**Whole-cell proteome of the probiotic Escherichia coli O83 grown in broth (1 to 345 of 1036)**

E. coli O83 is a probiotic strain given to newborns to reduce allergic sensitisation. Whole bacteria were harvested after 8 h of growth in brain heart infusion broth, and their proteins were identified by matching peptides to the E. coli K-12 reference proteome, so proteins specific to this strain may be missed.

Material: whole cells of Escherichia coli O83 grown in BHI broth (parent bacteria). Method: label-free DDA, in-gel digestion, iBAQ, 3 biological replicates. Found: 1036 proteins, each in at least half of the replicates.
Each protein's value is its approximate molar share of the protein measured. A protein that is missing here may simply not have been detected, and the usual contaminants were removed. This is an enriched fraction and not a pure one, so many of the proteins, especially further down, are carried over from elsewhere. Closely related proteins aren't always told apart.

gene,protein name,share (ppm)
gadA,Glutamate decarboxylase alpha,55000
acpP,Acyl carrier protein,40000
tufB/tufA,Elongation factor Tu 2,39000
eno,Enolase,31000
groES,Co-chaperonin GroES,31000
grcA,Autonomous glycyl radical cofactor,26000
pflB,Formate acetyltransferase 1,22000
dnaK,Chaperone protein DnaK,19000
yobA,Protein YobA,18000
gapA,Glyceraldehyde-3-phosphate dehydrogenase A,17000
ahpC,Alkyl hydroperoxide reductase C,15000
rpsG,Small ribosomal subunit protein uS7,15000
sodB,Superoxide dismutase [Fe],14000
groEL,Chaperonin GroEL,13000
hupA,DNA-binding protein HU-alpha,13000
cysK,Cysteine synthase A,11000
rplM,Large ribosomal subunit protein uL13,11000
rpsM,Small ribosomal subunit protein uS13,10000
hdeA,Acid stress chaperone HdeA,10000
rplU,Large ribosomal subunit protein bL21,9800
rpsR,Small ribosomal subunit protein bS18,9700
rplT,Large ribosomal subunit protein bL20,8700
trxA,Thioredoxin 1,8600
fbaA,Fructose-bisphosphate aldolase class 2,8500
rplE,Large ribosomal subunit protein uL5,8500
rpsO,Small ribosomal subunit protein uS15,7900
hns,DNA-binding protein H-NS,7800
pgk,Phosphoglycerate kinase,7500
rpsS,Small ribosomal subunit protein uS19,7200
dps,DNA protection during starvation protein,6900
slyD,FKBP-type peptidyl-prolyl cis-trans isomerase SlyD,6800
rplP,Large ribosomal subunit protein uL16,6400
aspA,Aspartate ammonia-lyase,6300
ackA,Acetate kinase,6200
ftnA,Bacterial non-heme ferritin,6100
ompF,Outer membrane porin F,6000
tpiA,Triosephosphate isomerase,6000
fldA,Flavodoxin 1,6000
rplL,Large ribosomal subunit protein bL12,6000
talB,Transaldolase B,5900
rplA,Large ribosomal subunit protein uL1,5900
wrbA,NAD(P)H dehydrogenase (quinone),5800
rplI,Large ribosomal subunit protein bL9,5700
glnH,Glutamine-binding periplasmic protein,5700
tpx,Thiol peroxidase,5600
ydfZ,Putative selenoprotein YdfZ,5400
lpdA,Dihydrolipoyl dehydrogenase,5300
pgi,Glucose-6-phosphate isomerase,5200
luxS,S-ribosylhomocysteine lyase,4700
aceF,Dihydrolipoyllysine-residue acetyltransferase component of pyruvate dehydrogenase complex,4600
lysU,"Lysine--tRNA ligase, heat inducible",4300
fusA,Elongation factor G,4300
cadA,Inducible lysine decarboxylase,4300
skp,Chaperone protein Skp,4200
rpsQ,Small ribosomal subunit protein uS17,4000
pepD,Cytosol non-specific dipeptidase,4000
crr,PTS system glucose-specific EIIA component,4000
deoD,Purine nucleoside phosphorylase DeoD-type,4000
rplQ,Large ribosomal subunit protein bL17,3900
ppa,Inorganic pyrophosphatase,3700
rpsI,Small ribosomal subunit protein uS9,3700
bfr,Bacterioferritin,3700
rplR,Large ribosomal subunit protein uL18,3500
sspA,Stringent starvation protein A,3500
ompX,Outer membrane protein X,3400
rpmC,Large ribosomal subunit protein uL29,3400
efp,Elongation factor P,3400
cspC,Cold shock-like protein CspC,3400
hldD,ADP-L-glycero-D-manno-heptose-6-epimerase,3300
ptsH,Phosphocarrier protein HPr,3200
prs,Ribose-phosphate pyrophosphokinase,3200
hfq,RNA-binding protein Hfq,3200
rplV,Large ribosomal subunit protein uL22,3100
rpoA,DNA-directed RNA polymerase subunit alpha,3100
aceE,Pyruvate dehydrogenase E1 component,3100
tig,Trigger factor,2900
rplJ,Large ribosomal subunit protein uL10,2900
rpsA,Small ribosomal subunit protein bS1,2800
rpsN,Small ribosomal subunit protein uS14,2800
nfsB,Oxygen-insensitive NAD(P)H nitroreductase,2800
rpsP,Small ribosomal subunit protein bS16,2700
ompA,Outer membrane protein A,2700
gpmI,"2,3-bisphosphoglycerate-independent phosphoglycerate mutase",2600
rplD,Large ribosomal subunit protein uL4,2600
purA,Adenylosuccinate synthetase,2600
rpsF,Small ribosomal subunit protein bS6,2600
tsf,Elongation factor Ts,2600
rpsJ,Small ribosomal subunit protein uS10,2500
ygiW,Protein YgiW,2500
rplC,Large ribosomal subunit protein uL3,2400
pykF,Pyruvate kinase I,2400
rpsD,Small ribosomal subunit protein uS4,2400
nfuA,Fe/S biogenesis protein NfuA,2400
rplX,Large ribosomal subunit protein uL24,2400
eda,KHG/KDPG aldolase,2300
gpmA,"2,3-bisphosphoglycerate-dependent phosphoglycerate mutase",2300
atpD,ATP synthase subunit beta,2300
adk,Adenylate kinase,2300
glnA,Glutamine synthetase,2300
ribE,"6,7-dimethyl-8-ribityllumazine synthase",2200
glsA1,Glutaminase 1,2200
deoB,Phosphopentomutase,2100
grpE,Protein GrpE,2100
hdeB,Acid stress chaperone HdeB,2100
ldhA,D-lactate dehydrogenase,2000
rplB,Large ribosomal subunit protein uL2,2000
infA,Translation initiation factor IF-1,2000
fkpA,FKBP-type peptidyl-prolyl cis-trans isomerase FkpA,2000
ppiB,Peptidyl-prolyl cis-trans isomerase B,2000
mdh,Malate dehydrogenase,2000
rplF,Large ribosomal subunit protein uL6,1900
cspE,Cold shock-like protein CspE,1900
fbaB,Fructose-bisphosphate aldolase class 1,1900
atpA,ATP synthase subunit alpha,1800
serC,Phosphoserine aminotransferase,1800
gldA,Glycerol dehydrogenase,1800
rpsH,Small ribosomal subunit protein uS8,1800
pykA,Pyruvate kinase II,1700
serS,Serine--tRNA ligase,1700
udp,Uridine phosphorylase,1700
ptsI,Phosphoenolpyruvate-protein phosphotransferase,1600
frr,Ribosome-recycling factor,1600
rpsE,Small ribosomal subunit protein uS5,1600
aspC,Aspartate aminotransferase,1600
yeaD,Putative glucose-6-phosphate 1-epimerase,1600
yfcZ,UPF0381 protein YfcZ,1600
glyA,Serine hydroxymethyltransferase,1500
hemL,"Glutamate-1-semialdehyde 2,1-aminomutase",1500
rpsB,Small ribosomal subunit protein uS2,1500
hupB,DNA-binding protein HU-beta,1500
ihfB,Integration host factor subunit beta,1400
metK,S-adenosylmethionine synthase,1400
dapD,"2,3,4,5-tetrahydropyridine-2,6-dicarboxylate N-succinyltransferase",1400
rpsT,Small ribosomal subunit protein bS20,1400
ycaC,Probable hydrolase YcaC,1400
fabI,Enoyl-[acyl-carrier-protein] reductase [NADH] FabI,1400
kbl,2-amino-3-ketobutyrate coenzyme A ligase,1300
rpsU,Small ribosomal subunit protein bS21,1300
fepA,Ferrienterobactin receptor,1300
gnd,"6-phosphogluconate dehydrogenase, decarboxylating",1300
rpsC,Small ribosomal subunit protein uS3,1300
rpmG,Large ribosomal subunit protein bL33,1300
glmS,Glutamine--fructose-6-phosphate aminotransferase [isomerizing],1300
pgl,6-phosphogluconolactonase,1300
pfkA,ATP-dependent 6-phosphofructokinase isozyme 1,1300
ompC,Outer membrane porin C,1300
hchA,Protein/nucleic acid deglycase 1,1300
rpmB,Large ribosomal subunit protein bL28,1200
ahpF,Alkyl hydroperoxide reductase subunit F,1200
pyrH,Uridylate kinase,1200
rpoC,DNA-directed RNA polymerase subunit beta',1200
trxB,Thioredoxin reductase,1200
tktA,Transketolase 1,1200
fabD,Malonyl CoA-acyl carrier protein transacylase,1200
ydfG,NADP-dependent 3-hydroxy acid dehydrogenase YdfG,1200
fabF,3-oxoacyl-[acyl-carrier-protein] synthase 2,1100
maoP,Macrodomain Ori protein,1100
ridA,2-iminobutanoate/2-iminopropanoate deaminase,1100
raiA,Ribosome-associated inhibitor A,1100
dapA,4-hydroxy-tetrahydrodipicolinate synthase,1100
rpiA,Ribose-5-phosphate isomerase A,1100
yccJ,Uncharacterized protein YccJ,1100
fabB,3-oxoacyl-[acyl-carrier-protein] synthase 1,1100
rpoB,DNA-directed RNA polymerase subunit beta,1100
rplO,Large ribosomal subunit protein uL15,1000
cspA,Cold shock protein CspA,1000
rpoZ,DNA-directed RNA polymerase subunit omega,1000
ihfA,Integration host factor subunit alpha,1000
proS,Proline--tRNA ligase,990
rplY,Large ribosomal subunit protein bL25,970
yciI,Protein YciI,970
rplS,Large ribosomal subunit protein bL19,960
kdsA,2-dehydro-3-deoxyphosphooctonate aldolase,960
atpC,ATP synthase epsilon chain,950
hinT,Purine nucleoside phosphoramidase,950
fucU,L-fucose mutarotase,940
rplK,Large ribosomal subunit protein uL11,940
yfbU,UPF0304 protein YfbU,910
clpP,ATP-dependent Clp protease proteolytic subunit,910
hpt,Hypoxanthine phosphoribosyltransferase,900
valS,Valine--tRNA ligase,900
iscU,Iron-sulfur cluster assembly scaffold protein IscU,880
fumB,"Fumarate hydratase class I, anaerobic",880
ygiN,Probable quinol monooxygenase YgiN,870
greA,Transcription elongation factor GreA,830
cnoX,Chaperedoxin,830
fur,Ferric uptake regulation protein,830
pyrB,Aspartate carbamoyltransferase catalytic subunit,820
asnS,Asparagine--tRNA ligase,820
grxD,Glutaredoxin 4,810
yajQ,Nucleotide-binding protein YajQ,790
ybgI,GTP cyclohydrolase 1 type 2 homolog,780
fklB,FKBP-type 22 kDa peptidyl-prolyl cis-trans isomerase,780
yggE,Uncharacterized protein YggE,780
zwf,Glucose-6-phosphate 1-dehydrogenase,780
gpt,Xanthine-guanine phosphoribosyltransferase,770
yjdM,Protein YjdM,770
asd,Aspartate-semialdehyde dehydrogenase,760
ileS,Isoleucine--tRNA ligase,760
speB,Agmatinase,750
frdA,Fumarate reductase flavoprotein subunit,740
fliC,Flagellin,740
menB,"1,4-dihydroxy-2-naphthoyl-CoA synthase",730
ychN,Protein YchN,730
elbB,Glyoxalase ElbB,720
rpmE,Large ribosomal subunit protein bL31,720
osmY,Osmotically-inducible protein Y,710
ssb,Single-stranded DNA-binding protein,710
pyrE,Orotate phosphoribosyltransferase,710
pepQ,Xaa-Pro dipeptidase,680
katG,Catalase-peroxidase,670
hslO,33 kDa chaperonin,670
grxC,Glutaredoxin 3,670
rraB,Regulator of ribonuclease activity B,670
secB,Protein-export protein SecB,660
gor,Glutathione reductase,630
tcyJ,L-cystine-binding protein TcyJ,620
nusA,Transcription termination/antitermination protein NusA,610
atpG,ATP synthase gamma chain,600
bcp,Peroxiredoxin Bcp,600
gltX,Glutamate--tRNA ligase,590
stpA,DNA-binding protein StpA,580
pyrI,Aspartate carbamoyltransferase regulatory chain,570
tolB,Tol-Pal system protein TolB,570
adiA,Biodegradative arginine decarboxylase,570
glpQ,"Glycerophosphodiester phosphodiesterase, periplasmic",570
accB,Biotin carboxyl carrier protein of acetyl-CoA carboxylase,560
chrR,Quinone reductase,560
gmhA,Phosphoheptose isomerase,560
pnp,Polyribonucleotide nucleotidyltransferase,560
proQ,RNA chaperone ProQ,550
yhhX,Uncharacterized oxidoreductase YhhX,540
rpmA,Large ribosomal subunit protein bL27,540
deoC,Deoxyribose-phosphate aldolase,540
moaB,Molybdenum cofactor biosynthesis protein B,540
ribB,"3,4-dihydroxy-2-butanone 4-phosphate synthase",530
rpmD,Large ribosomal subunit protein uL30,530
atpE,ATP synthase subunit c,530
rpsK,Small ribosomal subunit protein uS11,530
can,Carbonic anhydrase 2,530
mtlD,Mannitol-1-phosphate 5-dehydrogenase,520
clpB,Chaperone protein ClpB,510
dsbA,Thiol:disulfide interchange protein DsbA,510
icd,Isocitrate dehydrogenase [NADP],510
panB,3-methyl-2-oxobutanoate hydroxymethyltransferase,510
ispF,"2-C-methyl-D-erythritol 2,4-cyclodiphosphate synthase",500
cpxR,Transcriptional regulatory protein CpxR,500
pgm,Phosphoglucomutase,500
slp,Outer membrane protein Slp,500
guaB,Inosine-5'-monophosphate dehydrogenase,500
surA,Chaperone SurA,490
zapB,Cell division protein ZapB,480
aspS,Aspartate--tRNA ligase,480
artP,Arginine transport ATP-binding protein ArtP,460
cydA,Cytochrome bd-I ubiquinol oxidase subunit 1,460
def,Peptide deformylase,460
poxB,Pyruvate dehydrogenase [ubiquinone],460
lpxA,Acyl-[acyl-carrier-protein]--UDP-N-acetylglucosamine O-acyltransferase,450
adhE,Bifunctional aldehyde-alcohol dehydrogenase AdhE,450
ygfB,UPF0149 protein YgfB,450
gadB,Glutamate decarboxylase beta,440
rplN,Large ribosomal subunit protein uL14,440
rraA,Regulator of ribonuclease activity A,440
pyrG,CTP synthase,430
yggX,Probable Fe(2+)-trafficking protein,430
gcvP,Glycine dehydrogenase (decarboxylating),430
artI,Putative ABC transporter arginine-binding protein 2,420
qorA,Quinone oxidoreductase 1,420
proC,Pyrroline-5-carboxylate reductase,420
yaeH,UPF0325 protein YaeH,420
dksA,RNA polymerase-binding transcription factor DksA,420
yhbY,RNA-binding protein YhbY,410
degP,Periplasmic serine endoprotease DegP,410
pepB,Peptidase B,410
dkgA,Methylglyoxal reductase DkgA,400
pckA,Phosphoenolpyruvate carboxykinase (ATP),380
mlaC,Intermembrane phospholipid transport system binding protein MlaC,380
dut,Deoxyuridine 5'-triphosphate nucleotidohydrolase,380
yegP,UPF0339 protein YegP,380
rpe,Ribulose-phosphate 3-epimerase,380
ghrB,Glyoxylate/hydroxypyruvate reductase B,370
lysS,Lysine--tRNA ligase,370
sucB,Dihydrolipoyllysine-residue succinyltransferase component of 2-oxoglutarate dehydrogenase complex,370
ybiB,Uncharacterized protein YbiB,370
yihD,Protein YihD,370
gltA,Citrate synthase,370
apt,Adenine phosphoribosyltransferase,360
bglA,6-phospho-beta-glucosidase BglA,360
rplW,Large ribosomal subunit protein uL23,360
gnsA,Protein GnsA,360
tmaR,Pole-localizer protein TmaR,360
sodA,Superoxide dismutase [Mn],350
leuS,Leucine--tRNA ligase,350
folD,Bifunctional protein FolD,340
ilvE,Branched-chain-amino-acid aminotransferase,340
glnS,Glutamine--tRNA ligase,340
yfcE,Phosphodiesterase YfcE,330
ppiA,Peptidyl-prolyl cis-trans isomerase A,330
frdB,Fumarate reductase iron-sulfur subunit,330
mog,Molybdopterin adenylyltransferase,330
maeA,NAD-dependent malic enzyme,330
orn,Oligoribonuclease,330
mgtA,"Magnesium-transporting ATPase, P-type 1",320
yeiP,Elongation factor P-like protein,320
yjbR,Uncharacterized protein YjbR,320
prlC,Oligopeptidase A,320
gstA,Glutathione S-transferase GstA,320
uspG,Universal stress protein UP12,310
cpoB,Cell division coordinator CpoB,300
hemE,Uroporphyrinogen decarboxylase,300
rho,Transcription termination factor Rho,300
darP,Dual-action ribosomal maturation protein DarP,300
yciN,Protein YciN,300
hemB,Delta-aminolevulinic acid dehydratase,290
cspG,Cold shock-like protein CspG,290
upp,Uracil phosphoribosyltransferase,290
frmA,S-(hydroxymethyl)glutathione dehydrogenase,280
ispG,4-hydroxy-3-methylbut-2-en-1-yl diphosphate synthase (flavodoxin),280
hslV,ATP-dependent protease subunit HslV,280
slyB,Outer membrane lipoprotein SlyB,280
pflA,Pyruvate formate-lyase 1-activating enzyme,280
queD,"6-carboxy-5,6,7,8-tetrahydropterin synthase",280
eco,Ecotin,280
gpsA,Glycerol-3-phosphate dehydrogenase [NAD(P)+],270
rlmI,Ribosomal RNA large subunit methyltransferase I,270
ppc,Phosphoenolpyruvate carboxylase,270
kdsC,3-deoxy-D-manno-octulosonate 8-phosphate phosphatase KdsC,270
coaD,Phosphopantetheine adenylyltransferase,270
csrA,Carbon storage regulator,270
nagA,N-acetylglucosamine-6-phosphate deacetylase,260
speA,Biosynthetic arginine decarboxylase,260
pepN,Aminopeptidase N,260
metQ,D-methionine-binding lipoprotein MetQ,260
talA,Transaldolase A,260
arcA,Aerobic respiration control protein ArcA,260
tyrS,Tyrosine--tRNA ligase,260
codA,Cytosine deaminase,250
cysP,Thiosulfate-binding protein,250
ivy,Inhibitor of vertebrate lysozyme,250
htpG,Chaperone protein HtpG,250
gadC,Glutamate/gamma-aminobutyrate antiporter,250
pepT,Peptidase T,250
pheT,Phenylalanine--tRNA ligase beta subunit,240
phoP,Transcriptional regulatory protein PhoP,240
pdxJ,Pyridoxine 5'-phosphate synthase,240

Glutamate decarboxylase GadA, part of the acid-resistance system, leads the list. Acyl carrier protein, elongation factor Tu, glycolytic enzymes, chaperones and ribosomal proteins follow, as expected for a growing bacterial culture. The high rank of the glycyl radical cofactor GrcA and pyruvate formate-lyase PflB suggests partly oxygen-limited growth.